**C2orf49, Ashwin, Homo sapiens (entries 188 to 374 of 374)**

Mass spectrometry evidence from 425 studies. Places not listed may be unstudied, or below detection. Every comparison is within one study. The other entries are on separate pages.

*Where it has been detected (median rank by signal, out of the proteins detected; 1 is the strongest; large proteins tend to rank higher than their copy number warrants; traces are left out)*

MAST109 cells | #4800 of 8700 (1 study)
OVCAR-8 cells | #4100 of 6300 (2 studies, 3900 to 4200)
A549-ACE2 cells (Homo sapiens with Severe acute respiratory syndrome-related coronavirus) | #3900 of 5700 (1 study)
testis | #3900 of 5700 (1 study)
SKOV3-IP1 cells | #4100 of 6300 (1 study)
fibroblasts (Homo sapiens with human cytomegalovirus) | #4200 of 6600 (1 study)
Ewing sarcoma xenograft tumors (Homo sapiens with Mus musculus) | #3800 of 5600 (1 study)
A549-ACE2 cells | #4000 of 6000 (2 studies, 3900 to 4000)
KM12L4a cells | #3900 of 5600 (1 study)
VL-17A cells | #4000 of 6100 (1 study)
cultured breast cell line | #4300 of 6900 (1 study)
NALM-6 cells | #4700 of 8100 (1 study)
HPAC cells | #4100 of 6100 (1 study)
A549 cells (Homo sapiens with Simian adenovirus Y25 with Severe acute respiratory syndrome coronavirus 2) | #4100 of 6400 (1 study)
tumor | #4100 of 6200 (1 study)
iPSC-derived neuronal cells | #4500 of 7600 (1 study)
lung adenocarcinoma cells | #4400 of 7100 (2 studies, 3200 to 5600)
A549-ACE2 cells (Homo sapiens with Severe acute respiratory syndrome coronavirus 2) | #4100 of 6000 (2 studies, 3900 to 4200)
peripheral blood mononuclear cells | #4100 of 6300 (3 studies, 3800 to 4400)
KM12 cells | #4300 of 6700 (1 study)
pancreatic neuroendocrine neoplasm | #4400 of 7000 (1 study)
pericytes (Homo sapiens with Severe acute respiratory syndrome coronavirus 2) | #4200 of 6500 (1 study)
OVCAR-3 cells | #4900 of 8700 (2 studies, 4800 to 4900)
urothelial cells | #4600 of 7500 (1 study)
Mast97 cells | #4900 of 8700 (1 study)
OECM-1 cells | #4300 of 6700 (1 study)
HEK293 Flp-In cells | #4900 of 8400 (1 study)
prostate cancer organoids | #4500 of 7100 (1 study)
Ewing sarcoma cells | #4500 of 7300 (1 study)
pericytes (Homo sapiens with Human immunodeficiency virus 1 with Severe acute respiratory syndrome coronavirus 2) | #4300 of 6500 (1 study)
HFFF2 cells | #4400 of 6700 (1 study)
iPSC-derived dopaminergic neurons | #5000 of 8800 (1 study)
Hep3B2.1-7 cells | #4300 of 6600 (1 study)
PSN1 cells | #5000 of 8900 (1 study)
medulloblastoma tumor | #4900 of 8300 (1 study)
bone marrow plasma cells | #4100 of 5900 (1 study)
T47D cells | #4100 of 5900 (1 study)
HaCaT cells | #4900 of 8400 (3 studies, 2700 to 5600)
urothelial cells (Homo sapiens with BK polyomavirus) | #4700 of 7500 (1 study)
osteoblasts | #4500 of 7100 (1 study)
bone marrow mesenchymal stem cells | #4500 of 7100 (1 study)
LX-2 cells | #4600 of 7300 (2 studies, 4400 to 4800)
Flp-In 293 cells | #4700 of 7700 (1 study)
MV4-11 cells | #5000 of 8400 (2 studies, 4100 to 5900)
induced neurons | #4800 of 7600 (3 studies, 4100 to 6100)
Caco-2 cells | #4600 of 7100 (2 studies)
microglia | #4700 of 7200 (1 study)
valve interstitial cells | #4800 of 7600 (1 study)
organotypic epidermis | #4500 of 6700 (1 study)
KYSE-270 cells | #5000 of 8300 (1 study)
colorectal tumor | #5500 of 10000 (1 study)
GAMG cells | #4800 of 7400 (1 study)
MCF10A cells | #4800 of 7400 (3 studies, 3000 to 4900)
fibroblasts (Homo sapiens with Murine respirovirus) | #4800 of 7300 (1 study)
ovarian tumor | #5300 of 8900 (1 study)
iPSC-derived macrophages | #5400 of 9100 (1 study)
BE(2)-C cells | #4900 of 7400 (1 study)
skin organoid epidermis | #4800 of 7100 (1 study)
HUVEC | #5400 of 8900 (2 studies, 5000 to 5800)
EA.hy926 cells | #5100 of 7900 (2 studies, 4700 to 5500)
N/TERT-1 keratinocytes | #4700 of 6900 (1 study)
NCI-H660 cells | #5600 of 9500 (1 study)
HFF-1 cells | #4900 of 7200 (2 studies, 3700 to 6100)
Calu-3 cells (Homo sapiens with Severe acute respiratory syndrome coronavirus 2) | #5000 of 7400 (2 studies, 5000 to 5100)
glioblastoma cells | #5500 of 8700 (2 studies, 4500 to 6500)
LS1034 cells | #5200 of 7900 (1 study)
iPSC-derived retinal pigment epithelium | #5200 of 7600 (1 study)
ARPE-19 cells | #5600 of 8300 (1 study)
Flp-In T-REx 293 cells | #5700 of 8300 (1 study)
endothelial colony forming cells | #5700 of 8300 (1 study)
kidney endothelial cells | #5800 of 8500 (1 study)
brain endothelial cells | #5800 of 8500 (1 study)
aortic endothelial cells | #6000 of 8600 (1 study)

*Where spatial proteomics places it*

nucleus | U2OS cells, NCI-H1568 cells, NCI-H1975 cells, NCI-H2009 cells, NCI-H727 cells, Flp-In 293 cells, HEK293 cells
nucleosol | HCC827 cells, MCF7 cells, NCI-H322 cells

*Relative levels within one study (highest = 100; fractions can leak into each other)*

autonomic ganglia cancer cell lines 100, haematopoietic and lymphoid cancer cell lines 78, upper aerodigestive tract cancer cell lines 57, urinary tract cancer cells 57, down to thyroid cancer cells 25
BT-20 cells 100, HCC38 cells 77, T47D cells 65, MCF7 cells 65, down to HCC1419 cells 47
RKO cells 100, HT-29 cells 42, induced pluripotent stem cells 38
G-361 cells 100, RPMI-7951 cells 89, SK-MEL-3 cells 85, SK-MEL-1 cells 57, down to SH-4 cells 45
COR-L24 cells 100, TT cells 87, SU.86.86 cells 86, KYSE-270 cells 46
U2OS cells 100, HEK293T cells 71, HCT116 cells 63, RPE1 cells 43
MIA PaCa-2 cells 100, PANC-1 cells 75, SW1990 cells 74, AsPC-1 cells 52, down to Panc 10.05 cells 36
fractions of neural stem cells: nucleus 100, whole 38, cytosol 25

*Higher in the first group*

NS1 G184R vs NS1 G184 virus (S103/I106 background) [human A549 cells]: 1.5x (n=6)
NS1 G184R vs NS1 G184 virus (F103/M106 background) [human A549 cells]: 1.6x (n=6)
NS1 G184R vs NS1 G184 virus (dsRNA-binding mutant, F103/M106 background) [human A549 cells]: 1.9x (n=6)
covalent PIN1 inhibitor CL71 vs DMSO [cultured human cells]: 1.4x (n=2)
1000 nM PTN vs untreated [human iPSC-derived microglia-like cells]: 1.6x (n=4)

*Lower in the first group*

22Rv1 prostate cancer cells vs benign RWPE-1 cells, both in MEM [human 22Rv1 prostate cancer cells vs human RWPE-1 benign prostate epithelial cells]: 1.7x (n=3)
riboflavin-deficient vs 1 µM riboflavin medium, 144 h [human A375 melanoma cells]: 2x (n=5)
BRAF-inhibitor-resistant A375R vs parental A375, both DMSO-treated [BRAF-inhibitor-resistant human A375R melanoma cells selected with PLX4032 vs human A375 melanoma cells]: 1.6x (n=4)
RTCB knockout vs non-targeting control, both pre-treated with interferon alpha [human A549 lung adenocarcinoma cells pre-treated with interferon alpha]: quantified only in NTC control (n=4)
prototypic OROV BeAn infection vs mock [brain organoids derived from human induced pluripotent stem cells]: 3.5x (n=3)
novel reassortant OROV infection vs mock [brain organoids derived from human induced pluripotent stem cells]: 2.9x (n=3)
CSC-enriched spheroids in serum-free 3D culture vs adherent parental cells in serum-containing medium [human HCT116 colorectal cancer cells]: 7.3x (n=3)
MG132 vs DMSO in cysteine-free medium [human HEK293T cells]: 1.5x (n=4)
14 days on 3D PDMS scaffolds vs day 0 [CD34-positive hematopoietic stem cells from mobilized peripheral blood of healthy donors, expanded in vitro]: 1.6x (n=4)
venetoclax-azacitidine resistant subline vs parental [human HL-60 acute myeloid leukemia cells]: 1.8x (n=4)
dengue virus 2 infection vs mock, in empty-vector control cells [human Huh7.5 hepatoma cells transduced with lentivirus]: 2x (n=5)
day 14 of neuronal induction vs undifferentiated iPSCs [human iPSC-derived cells carrying doxycycline-inducible NGN2, cultured feeder-free]: 1.5x (n=3)
lesional psoriasis skin vs healthy control skin [laser-microdissected inner epidermis (excluding stratum corneum) of human skin biopsies]: 2x (n=8)
day 60 vs day 5 of maturation, cTnC D65A mutant [human iPSC-derived cardiomyocytes]: 6.6x (n=3)
day 3 of neuronal differentiation vs undifferentiated iPSCs [human KOLF2.1J iPSCs differentiated into neurons in culture]: 2.1x (n=5)
day 7 of neuronal differentiation vs undifferentiated iPSCs [human KOLF2.1J iPSCs differentiated into neurons in culture]: 2.3x (n=5)
day 5 vs day 3 of doxycycline-induced NGN3 differentiation [human NGN3-inducible iPSC-derived neurons (NGN3m line) differentiated in culture]: 1.6x (n=3)
HSV-1 (MOI 0.1, 5 days) vs mock infection [human iPSC-derived (KOLF2.1J) neurons differentiated for 21 days]: 2.2x (n=3)
imatinib-resistant ImR vs parental K562, both drug-free [human K562 chronic myeloid leukemia cells and their imatinib-resistant derivative ImR]: 1.5x (n=4)
LNCaP prostate cancer cells vs benign RWPE-1 cells, both in MEM [human LNCaP prostate cancer cells vs human RWPE-1 benign prostate epithelial cells]: 1.9x (n=3)
TGF-β1 (10 days) vs untreated [human MCF10A cells]: 1.4x (n=2)
dexamethasone plus spironolactone 10 µM vs solvent control [human MM1.S multiple myeloma cells]: 1.5x (n=4)
100 nM crenolanib vs DMSO control [human MOLM-14 acute myeloid leukemia cells]: 1.4x (n=3)
wheldone (1 µM, 24 h) vs DMSO [human OVCAR3 ovarian cancer cells]: 1.6x (n=3)
day 18 vs day 0 of neuronal induction, 3D culture [human ReNcell neural stem cells differentiated into neurons]: 1.5x (n=2)
palbociclib 6 days vs 2 days [human RPE1 cells arrested in G1 with palbociclib]: 1.5x (n=3)
CDS2 knockout vs control sgRNA [human SK-MEL-2 melanoma cells]: 1.6x (n=4)
MZ1-resistant vs parental [human SUM159 breast cancer cells]: 1.6x (n=4)
Semliki Forest virus infection vs mock [human THP-1 cells]: 3.5x (n=4)
MVA infection (12 h) vs mock-infected (12 h) [PMA-differentiated human THP-1 macrophages]: 1.3x (n=2)

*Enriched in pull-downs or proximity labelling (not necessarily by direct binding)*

N-terminally FLAG-HA-tagged FAM98B pull-down vs parental cells without construct [anti-FLAG pull-downs from human HEK Flp-In T-REx 293 cells]: 180x (n=3)
C-terminally FLAG-HA-tagged FAM98B pull-down vs parental cells without construct [anti-FLAG pull-downs from human HEK Flp-In T-REx 293 cells]: 94x (n=3)
AMP-Rlig1 pull-down vs bead control, unstressed cells [pull-downs with recombinant AMP-Rlig1 from lysates of human HEK293 Rlig1-knockout cells vs pull-downs with beads alone from lysates of human HEK293 Rlig1-knockout cells]: 5.6x (n=3)
poly(I:C) vs poly(C) [nucleic acid affinity pull-downs from lysates of human THP-1 cells]: 40x (n=4)
TurboID-Δ40p53α pull-down vs TurboID alone [streptavidin pull-downs from human U2OS Flp-In T-REx cells expressing TurboID fusions, induced with tetracycline for 24 h]: quantified only in Δ40p53α (n=3)

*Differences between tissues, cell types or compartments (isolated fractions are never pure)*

nucleus vs cytosol, resting cells [Homo sapiens CD4+ T cells]: 4.5x higher (n=3)
foreskin fibroblasts vs H9 embryonic stem cells [Homo sapiens]: 1.4x higher (n=3)
nuclear fraction vs cytoplasmic fraction [Homo sapiens HEK293F cells]: 3.5x higher (n=4)
nucleus vs whole cell input [human neural stem cells]: 2.5x higher (n=4)
nucleus vs cytosol [human neural stem cells]: 3.8x higher (n=4)
RKO cells vs iPSCs [Homo sapiens]: 2.5x higher (n=3)

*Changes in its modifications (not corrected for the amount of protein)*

S143 phosphorylation (Q9BVC5): 10% serum (10 min) vs untreated [human DLD-1 cells]: 64x higher (n=4)
S143 phosphorylation (Q9BVC5): 10% serum (10 min) vs untreated [human MIA PaCa-2 cells]: 4.5x higher (n=4)
S182 phosphorylation (Q9BVC5): monkeypox virus infection (24 h) vs mock [human foreskin fibroblast HFF-1 cells]: 1.7x higher (n=5)
S184 phosphorylation (Q9BVC5): 10% serum (10 min) vs untreated [human DLD-1 cells]: 6.6x lower (n=4)
S189 phosphorylation (Q9BVC5): SARS-CoV-2 infection (24 h) vs mock [human A549-ACE2 cells]: 3x higher (n=3)
S189 phosphorylation (Q9BVC5): 10% serum (10 min) vs untreated [human cardiac myocytes (HCM) in culture]: 2.7x lower (n=4)
S189 phosphorylation (Q9BVC5): 10% serum (10 min) vs untreated [human DLD-1 cells]: 1.5x lower (n=4)
S189 phosphorylation (Q9BVC5): Salmonella infection (30 min) vs uninfected [human HCT116 cells]: 1.6x lower (n=3)
S189 phosphorylation (Q9BVC5): Salmonella infection for 2 h vs 30 min [human HCT116 cells]: 1.7x higher (n=3)
S189 phosphorylation (Q9BVC5): monkeypox virus infection (24 h) vs mock [human foreskin fibroblast HFF-1 cells]: 2.1x higher (n=5)
S189 phosphorylation (Q9BVC5): activation for 15 min vs unstimulated [human Jurkat T cells]: 2.2x higher (n=3)
S189 phosphorylation (Q9BVC5): activation for 6 h vs unstimulated [human Jurkat T cells]: 2.3x higher (n=3)
S189 phosphorylation (Q9BVC5): 10% serum (10 min) vs untreated [human ML-1 cells]: 1.8x lower (n=4)
S189 phosphorylation (Q9BVC5): z-VAD-FMK added to carfilzomib vs carfilzomib alone [human MM.1S multiple myeloma cells]: 1.7x higher (n=3)
S189 phosphorylation (Q9BVC5): kinase-dead DYRK1A(K188R)-SFB vs wild-type DYRK1A-SFB overexpression [human RPE-1 retinal pigment epithelial cells]: 1.4x higher (n=4)
S189 phosphorylation (Q9BVC5): 2 µM rosiglitazone vs solvent control [differentiated human SGBS adipocytes at day 12]: 1.8x higher (n=4)
S189 phosphorylation (Q9BVC5): SCF (8 min) vs untreated [human skin-derived mast cells cultured from skin]: 12x higher (n=3)
S193 phosphorylation (Q9BVC5): HBSS starvation (1 h) vs fed DMEM [human A549 cells]: 3.1x lower (n=6)
S193 phosphorylation (Q9BVC5): rapamycin (1 h) vs untreated in DMEM [human A549 cells]: 3.5x lower (n=6)
S193 phosphorylation (Q9BVC5): 30 min anti-IgM stimulation vs unstimulated, both with DMSO solvent [human BL-2 Burkitt lymphoma cells]: 1.4x higher (n=2)
S193 phosphorylation (Q9BVC5): 10% serum (10 min) vs untreated [human BT-474 cells]: 2x higher (n=4)
S193 phosphorylation (Q9BVC5): 10% serum (10 min) vs untreated [human cardiac myocytes (HCM) in culture]: 2.7x higher (n=4)
S193 phosphorylation (Q9BVC5): 10% serum (10 min) vs untreated [human DLD-1 cells]: 3.8x higher (n=4)
S193 phosphorylation (Q9BVC5): MRTX1257 (24 h) vs DMSO [human NCI-H358 lung cancer cells]: 1.6x lower (n=4)
S193 phosphorylation (Q9BVC5): 10% serum (10 min) vs untreated [human HaCaT cells]: 2.5x higher (n=4)
S193 phosphorylation (Q9BVC5): Salmonella infection (30 min) vs uninfected [human HCT116 cells]: 1.5x higher (n=3)
S193 phosphorylation (Q9BVC5): Salmonella infection for 2 h vs 30 min [human HCT116 cells]: 1.7x lower (n=3)
S193 phosphorylation (Q9BVC5): monkeypox virus infection (12 h) vs mock [human foreskin fibroblast HFF-1 cells]: 2.5x higher (n=5)
S193 phosphorylation (Q9BVC5): monkeypox virus infection (24 h) vs mock [human foreskin fibroblast HFF-1 cells]: 7.7x higher (n=5)
S193 phosphorylation (Q9BVC5): cardiac progenitor cell EVs (30 min) vs PBS [human HMEC-1 microvascular endothelial cells]: 2.4x higher (n=3)
S193 phosphorylation (Q9BVC5): activation for 15 min vs unstimulated [human Jurkat T cells]: 2.5x higher (n=3)
S193 phosphorylation (Q9BVC5): activation for 6 h vs unstimulated [human Jurkat T cells]: 2.5x higher (n=3)
S193 phosphorylation (Q9BVC5): 10% serum (10 min) vs untreated [human MIA PaCa-2 cells]: 1.8x higher (n=4)
S193 phosphorylation (Q9BVC5): 10% serum (10 min) vs untreated [human ML-1 cells]: 2.8x higher (n=4)
S193 phosphorylation (Q9BVC5): z-VAD-FMK added to carfilzomib vs carfilzomib alone [human MM.1S multiple myeloma cells]: 2.1x higher (n=3)
S193 phosphorylation (Q9BVC5): cisplatin for 24 h vs untreated, V5-CT45 cells [human OVCAR5 ovarian cancer cells]: 1.7x higher (n=4)
S193 phosphorylation (Q9BVC5): USP7 inhibitor (4 h) vs untreated [human retinal pigment epithelial cells]: 1.3x higher (n=2)
S193 phosphorylation (Q9BVC5): kinase-dead DYRK1A(K188R)-SFB vs wild-type DYRK1A-SFB overexpression [human RPE-1 retinal pigment epithelial cells]: 1.7x higher (n=4)
S193 phosphorylation (Q9BVC5): BDNF for 10 min vs unstimulated [human SH-SY5Y neuroblastoma cells stably expressing TrkB]: 2.4x higher (n=3)
S193 phosphorylation (Q9BVC5): BDNF for 45 min vs unstimulated [human SH-SY5Y neuroblastoma cells stably expressing TrkB]: 3.4x higher (n=3)
S193 phosphorylation (Q9BVC5): trametinib plus gefitinib pretreatment vs no inhibitor, both stimulated with BDNF for 45 min [human SH-SY5Y neuroblastoma cells stably expressing TrkB]: 2.3x lower (n=3)
S193 phosphorylation (Q9BVC5): SCF (8 min) vs untreated [human skin-derived mast cells cultured from skin]: 10x higher (n=3)
S193 phosphorylation (Q9BVC5): LB-100 (4 µM, 12 h) vs untreated [human SW-480 colorectal adenocarcinoma cells]: 1.6x lower (n=4)
T197 phosphorylation (Q9BVC5): vvDD-IL2 vaccinia virus infection vs mock [human PANC-1 pancreatic carcinoma cells]: 1.5x lower (n=4)
T198 phosphorylation (Q9BVC5): 30 min anti-IgM stimulation vs unstimulated, both with DMSO solvent [human BL-2 Burkitt lymphoma cells]: 2x lower (n=2)
T198 phosphorylation (Q9BVC5): 10% serum (10 min) vs untreated [human DLD-1 cells]: 37x lower (n=4)
T198 phosphorylation (Q9BVC5): orthochromatic stage vs polychromatophilic stage [FACS-sorted erythroid cells from in vitro differentiation of human CD34+ hematopoietic stem and progenitor cells]: 9.5x lower (n=4)
T198 phosphorylation (Q9BVC5): MRTX1257 (24 h) vs DMSO [human NCI-H358 lung cancer cells]: 2.3x lower (n=4)
T198 phosphorylation (Q9BVC5): Salmonella infection (30 min) vs uninfected [human HCT116 cells]: 2.8x lower (n=3)
T198 phosphorylation (Q9BVC5): Salmonella infection (2 h) vs uninfected [human HCT116 cells]: 2.2x lower (n=3)
T198 phosphorylation (Q9BVC5): cisplatin for 24 h vs untreated, V5 control cells [human OVCAR5 ovarian cancer cells]: 2.8x higher (n=4)
T198 phosphorylation (Q9BVC5): cisplatin for 24 h vs untreated, V5-CT45 cells [human OVCAR5 ovarian cancer cells]: 5.5x higher (n=4)
T198 phosphorylation (Q9BVC5): vvDD-IL2 vaccinia virus infection vs mock [human PANC-1 pancreatic carcinoma cells]: 1.6x lower (n=4)
T198 phosphorylation (Q9BVC5): 2 µM rosiglitazone vs solvent control [differentiated human SGBS adipocytes at day 12]: 1.9x higher (n=4)
T198 phosphorylation (Q9BVC5): 4 days vs 0 min of differentiation [human pluripotent stem cells differentiating into cerebral organoids]: 1.3x lower (n=4)
T198 phosphorylation (Q9BVC5): 8 days vs 0 min of differentiation [human pluripotent stem cells differentiating into cerebral organoids]: 1.7x lower (n=4)
T198 phosphorylation (Q9BVC5): MRTX1257 (24 h) vs DMSO [human SW837 colorectal cancer cells]: 1.4x lower (n=4)
T198 phosphorylation (Q9BVC5): 10 µM ALGERNON (72 h) vs untreated [human U251 glioblastoma cells]: 2.3x higher (n=4)